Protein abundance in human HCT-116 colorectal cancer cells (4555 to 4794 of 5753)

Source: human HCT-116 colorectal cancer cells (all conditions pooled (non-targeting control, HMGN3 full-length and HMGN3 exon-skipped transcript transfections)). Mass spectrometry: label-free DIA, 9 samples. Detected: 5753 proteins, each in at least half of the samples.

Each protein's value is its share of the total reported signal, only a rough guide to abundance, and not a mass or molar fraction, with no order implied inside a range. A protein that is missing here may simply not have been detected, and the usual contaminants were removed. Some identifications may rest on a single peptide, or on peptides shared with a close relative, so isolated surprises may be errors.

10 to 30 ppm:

| gene | protein name |
| --- | --- |
| AAMDC | Mth938 domain-containing protein |
| ABL2 | Tyrosine-protein kinase ABL2 |
| ACAD8 | Isobutyryl-CoA dehydrogenase, mitochondrial |
| ACY1 | Aminoacylase-1 |
| AKAP17A | A-kinase anchor protein 17A |
| ALG2 | Alpha-1,3/1,6-mannosyltransferase ALG2 |
| ALG9 | Alpha-1,2-mannosyltransferase ALG9 |
| AMN1 | Protein AMN1 homolog |
| ANAPC4 | Anaphase-promoting complex subunit 4 |
| ARFGEF2 | Brefeldin A-inhibited guanine nucleotide-exchange protein 2 |
| ARHGAP35 | Rho GTPase-activating protein 35 |
| ARHGAP4 | Rho GTPase-activating protein 4 |
| ARIH2 | E3 ubiquitin-protein ligase ARIH2 |
| ARL15 | ADP-ribosylation factor-like protein 15 |
| ARMC8 | Armadillo repeat-containing protein 8 |
| ARRB1 | Beta-arrestin-1 |
| ASAP1 | Arf-GAP with SH3 domain, ANK repeat and PH domain-containing protein 1 |
| ATP2C1 | Calcium-transporting ATPase type 2C member 1 |
| ATP6V0A2 | V-type proton ATPase 116 kDa subunit a 2 |
| ATRIP | ATR-interacting protein |
| ATXN1 | Ataxin-1 |
| BCAP29 | B-cell receptor-associated protein 29 |
| BCR | Breakpoint cluster region protein |
| BOLA3 | BolA-like protein 3 |
| BUB1B | Mitotic checkpoint serine/threonine-protein kinase BUB1 beta |
| C18orf32 | UPF0729 protein C18orf32 |
| C19orf47 | Uncharacterized protein C19orf47 |
| C1orf52 | UPF0690 protein C1orf52 |
| C6orf120 | UPF0669 protein C6orf120 |
| C6orf89 | Bombesin receptor-activated protein C6orf89 |
| CAAP1 | Caspase activity and apoptosis inhibitor 1 |
| CACNA2D2 | Voltage-dependent calcium channel subunit alpha-2/delta-2 |
| CAMSAP2 | Calmodulin-regulated spectrin-associated protein 2 |
| CCND1 | G1/S-specific cyclin-D1 |
| CDC42SE2 | CDC42 small effector protein 2 |
| CDT1 | DNA replication factor Cdt1 |
| CFAP298 | Cilia- and flagella-associated protein 298 |
| CHDH | Choline dehydrogenase, mitochondrial |
| CHST14 | Carbohydrate sulfotransferase 14 |
| CKAP2L | Cytoskeleton-associated protein 2-like |
| CLASP2 | CLIP-associating protein 2 |
| CLCC1 | Chloride channel CLIC-like protein 1 |
| CLN5 | Bis(monoacylglycero)phosphate synthase CLN5 |
| CLN6 | Ceroid-lipofuscinosis neuronal protein 6 |
| CMTM4 | CKLF-like MARVEL transmembrane domain-containing protein 4 |
| CNTNAP1 | Contactin-associated protein 1 |
| COMMD4 | COMM domain-containing protein 4 |
| COMMD8 | COMM domain-containing protein 8 |
| COMMD9 | COMM domain-containing protein 9 |
| COQ5 | 2-methoxy-6-polyprenyl-1,4-benzoquinol methylase, mitochondrial |
| COQ8A | Atypical kinase COQ8A, mitochondrial |
| CPS1 | Carbamoyl-phosphate synthase [ammonia], mitochondrial |
| CRTC2 | CREB-regulated transcription coactivator 2 |
| CXXC1 | CXXC-type zinc finger protein 1 |
| CYP20A1 | Cytochrome P450 20A1 |
| CYSTM1 | Cysteine-rich and transmembrane domain-containing protein 1 |
| D2HGDH | D-2-hydroxyglutarate dehydrogenase, mitochondrial |
| DAPK3 | Death-associated protein kinase 3 |
| DCUN1D1 | DCN1-like protein 1 |
| DHRS4 | Dehydrogenase/reductase SDR family member 4 |
| DHX32 | Putative pre-mRNA-splicing factor ATP-dependent RNA helicase DHX32 |
| DLGAP4 | Disks large-associated protein 4 |
| DUSP4 | Dual specificity protein phosphatase 4 |
| E2F4 | Transcription factor E2F4 |
| ECT2 | Protein ECT2 |
| EFNB2 | Ephrin-B2 |
| EML3 | Echinoderm microtubule-associated protein-like 3 |
| ERGIC3 | Endoplasmic reticulum-Golgi intermediate compartment protein 3 |
| ERLEC1 | Endoplasmic reticulum lectin 1 |
| F2RL1 | Proteinase-activated receptor 2 |
| FAM20B | Glycosaminoglycan xylosylkinase |
| FAM234B | Protein FAM234B |
| FAM76B | Protein FAM76B |
| FAM83D | Protein FAM83D |
| FASTKD5 | FAST kinase domain-containing protein 5, mitochondrial |
| FBXO11 | F-box only protein 11 |
| FBXO3 | F-box only protein 3 |
| FBXO7 | F-box only protein 7 |
| FGFR1OP2 | FGFR1 oncogene partner 2 |
| FIGNL1 | Fidgetin-like protein 1 |
| FNBP1L | Formin-binding protein 1-like |
| FOCAD | Focadhesin |
| FSD1 | Fibronectin type III and SPRY domain-containing protein 1 |
| GCDH | Glutaryl-CoA dehydrogenase, mitochondrial |
| GEMIN8 | Gem-associated protein 8 |
| GGA1 | ADP-ribosylation factor-binding protein GGA1 |
| GIT2 | ARF GTPase-activating protein GIT2 |
| GLRX5 | Glutaredoxin-related protein 5, mitochondrial |
| GM2A | Ganglioside GM2 activator |
| GPATCH8 | G patch domain-containing protein 8 |
| GPRC5C | G-protein coupled receptor family C group 5 member C |
| GSE1 | Genetic suppressor element 1 |
| HAUS4 | HAUS augmin-like complex subunit 4 |
| HAUS8 | HAUS augmin-like complex subunit 8 |
| HELZ | Probable helicase with zinc finger domain |
| HERC1 | Probable E3 ubiquitin-protein ligase HERC1 |
| HIGD2A | HIG1 domain family member 2A, mitochondrial |
| HINT3 | Adenosine 5'-monophosphoramidase HINT3 |
| HLA-E | HLA class I histocompatibility antigen, alpha chain E |
| HMG20A | High mobility group protein 20A |
| HSP90AB2P | Putative heat shock protein HSP 90-beta 2 |
| IGSF3 | Immunoglobulin superfamily member 3 |
| INO80 | Chromatin-remodeling ATPase INO80 |
| IP6K1 | Inositol hexakisphosphate kinase 1 |
| IQGAP3 | Ras GTPase-activating-like protein IQGAP3 |
| JTB | Protein JTB |
| KIAA1217 | Sickle tail protein homolog |
| KIF20B | Kinesin-like protein KIF20B |
| KIF21A | Kinesin-like protein KIF21A |
| KIF3A | Kinesin-like protein KIF3A |
| KIFAP3 | Kinesin-associated protein 3 |
| KRTCAP3 | Keratinocyte-associated protein 3 |
| LENG1 | Leukocyte receptor cluster member 1 |
| LGMN | Legumain |
| LIG4 | DNA ligase 4 |
| LRCH3 | DISP complex protein LRCH3 |
| LRRC8E | Volume-regulated anion channel subunit LRRC8E |
| MAN2A1 | Alpha-mannosidase 2 |
| MBD1 | Methyl-CpG-binding domain protein 1 |
| MBNL1 | Muscleblind-like protein 1 |
| MED18 | Mediator of RNA polymerase II transcription subunit 18 |
| MGA | MAX gene-associated protein |
| MICOS10 | MICOS complex subunit MIC10 |
| MIOS | GATOR2 complex protein MIOS |
| MSTO1 | Protein misato homolog 1 |
| MTMR6 | Phosphatidylinositol-3,5-bisphosphate 3-phosphatase MTMR6 |
| MTNAP1 | Mitochondrial nucleoid-associated protein 1 |
| MYL6B | Myosin light chain 6B |
| MYO19 | Unconventional myosin-XIX |
| NAGPA | N-acetylglucosamine-1-phosphodiester alpha-N-acetylglucosaminidase |
| NMRAL1 | NmrA-like family domain-containing protein 1 |
| NR2C2 | Nuclear receptor subfamily 2 group C member 2 |
| NSMCE2 | E3 SUMO-protein ligase NSE2 |
| NUDT12 | NAD-capped RNA hydrolase NUDT12 |
| NUDT4 | Diphosphoinositol polyphosphate phosphohydrolase 2 |
| ODR4 | Protein odr-4 homolog |
| OGDHL | 2-oxoglutarate dehydrogenase-like, mitochondrial |
| ORC4 | Origin recognition complex subunit 4 |
| OSTM1 | Osteopetrosis-associated transmembrane protein 1 |
| OVCA2 | Esterase OVCA2 |
| PANK2 | Pantothenate kinase 2, mitochondrial |
| PCIF1 | mRNA (2'-O-methyladenosine-N(6)-)-methyltransferase |
| PDLIM3 | PDZ and LIM domain protein 3 |
| PEX16 | Peroxisomal membrane protein PEX16 |
| PFKFB3 | 6-phosphofructo-2-kinase/fructose-2,6-bisphosphatase 3 |
| PHLDA1 | Pleckstrin homology-like domain family A member 1 |
| PIGK | GPI-anchor transamidase |
| PLCG1 | 1-phosphatidylinositol 4,5-bisphosphate phosphodiesterase gamma-1 |
| PLXNA1 | Plexin-A1 |
| POLR3G | DNA-directed RNA polymerase III subunit RPC7 |
| POMGNT1 | Protein O-linked-mannose beta-1,2-N-acetylglucosaminyltransferase 1 |
| PPM1F | Protein phosphatase 1F |
| PPP1R11 | E3 ubiquitin-protein ligase PPP1R11 |
| PRNP |  |
| PSMC3IP | Homologous-pairing protein 2 homolog |
| QSER1 | Glutamine and serine-rich protein 1 |
| RAB20 | Ras-related protein Rab-20 |
| RAD54B | DNA repair and recombination protein RAD54B |
| RAP2C | Ras-related protein Rap-2c |
| RAVER2 | Ribonucleoprotein PTB-binding 2 |
| RBM45 | RNA-binding protein 45 |
| RBMS2 | RNA-binding motif, single-stranded-interacting protein 2 |
| RFX5 | DNA-binding protein RFX5 |
| RIPK1 | Receptor-interacting serine/threonine-protein kinase 1 |
| RIPK2 | Receptor-interacting serine/threonine-protein kinase 2 |
| RNF141 | RING finger protein 141 |
| RNF149 | E3 ubiquitin-protein ligase RNF149 |
| RNF25 | E3 ubiquitin-protein ligase RNF25 |
| RPSA | Small ribosomal subunit protein uS2 |
| RUSC1 | AP-4 complex accessory subunit RUSC1 |
| RWDD1 | RWD domain-containing protein 1 |
| RXRB | Retinoic acid receptor RXR-beta |
| SAFB2 | Scaffold attachment factor B2 |
| SEC11C | Signal peptidase complex catalytic subunit SEC11C |
| SEC14L4 | SEC14-like protein 4 |
| SELENOK | Selenoprotein K |
| SEPTIN3 | Neuronal-specific septin-3 |
| SERPINE2 | Glia-derived nexin |
| SIRT6 | NAD-dependent protein deacylase sirtuin-6 |
| SKA3 | Spindle and kinetochore-associated protein 3 |
| SLC25A33 | Solute carrier family 25 member 33 |
| SLC27A2 | Long-chain fatty acid transport protein 2 |
| SLC49A4 | Solute carrier family 49 member 4 |
| SLFN5 | Schlafen family member 5 |
| SMAP2 | Stromal membrane-associated protein 2 |
| SMYD3 | Histone-lysine N-methyltransferase SMYD3 |
| SMYD5 | Protein-lysine N-trimethyltransferase SMYD5 |
| SP3 | Transcription factor Sp3 |
| SREBF2 | Sterol regulatory element-binding protein 2 |
| SRGAP1 | SLIT-ROBO Rho GTPase-activating protein 1 |
| STK32C | Serine/threonine-protein kinase 32C |
| STK38 | Serine/threonine-protein kinase 38 |
| STX18 | Syntaxin-18 |
| SUMO3 | Small ubiquitin-related modifier 3 |
| SVIL | Supervillin |
| TAF12 | Transcription initiation factor TFIID subunit 12 |
| TANC1 | Protein TANC1 |
| TAOK1 | Serine/threonine-protein kinase TAO1 |
| TASOR2 | Protein TASOR 2 |
| TCF3 | Transcription factor E2-alpha |
| TENT4B | Terminal nucleotidyltransferase 4B |
| TIA1 | Cytotoxic granule associated RNA binding protein TIA1 |
| TMEM181 | Transmembrane protein 181 |
| TMEM184C | Transmembrane protein 184C |
| TMEM237 | Transmembrane protein 237 |
| TNRC6B | Trinucleotide repeat-containing gene 6B protein |
| TOP3A | DNA topoisomerase 3-alpha |
| TOP3B | DNA topoisomerase 3-beta-1 |
| TPPP | Tubulin polymerization-promoting protein |
| TPRN | Taperin |
| TRAPPC4 | Trafficking protein particle complex subunit 4 |
| TRIM11 | E3 ubiquitin-protein ligase TRIM11 |
| TRIM21 | E3 ubiquitin-protein ligase TRIM21 |
| TRIM24 | Transcription intermediary factor 1-alpha |
| TRIM3 | Tripartite motif-containing protein 3 |
| TRPM4 | Transient receptor potential cation channel subfamily M member 4 |
| TSC2 | Tuberin |
| TTC5 | Tetratricopeptide repeat protein 5 |
| TTF1 | Transcription termination factor 1 |
| TUBGCP6 | Gamma-tubulin complex component 6 |
| UBAC1 | Ubiquitin-associated domain-containing protein 1 |
| UBE2B | Ubiquitin-conjugating enzyme E2 B |
| UBE3C | Ubiquitin-protein ligase E3C |
| UBR2 | E3 ubiquitin-protein ligase UBR2 |
| UHRF1BP1 |  |
| UNC93B1 | Protein unc-93 homolog B1 |
| UQCC2 | Ubiquinol-cytochrome c reductase complex assembly factor 2 |
| USP3 | Ubiquitin carboxyl-terminal hydrolase 3 |
| USP34 | Ubiquitin carboxyl-terminal hydrolase 34 |
| USP6NL | USP6 N-terminal-like protein |
| VPS18 | Vacuolar protein sorting-associated protein 18 homolog |
| VPS37A | Vacuolar protein sorting-associated protein 37A |
| VPS53 | Vacuolar protein sorting-associated protein 53 homolog |
| WFIKKN1 | WAP, Kazal, immunoglobulin, Kunitz and NTR domain-containing protein 1 |
| WRN | Bifunctional 3'-5' exonuclease/ATP-dependent helicase WRN |
| YEATS4 | YEATS domain-containing protein 4 |
| YJU2 | Splicing factor YJU2 |
| ZCCHC9 | Zinc finger CCHC domain-containing protein 9 |
| ZDHHC18 | Palmitoyltransferase ZDHHC18 |
| ZNF579 | Zinc finger protein 579 |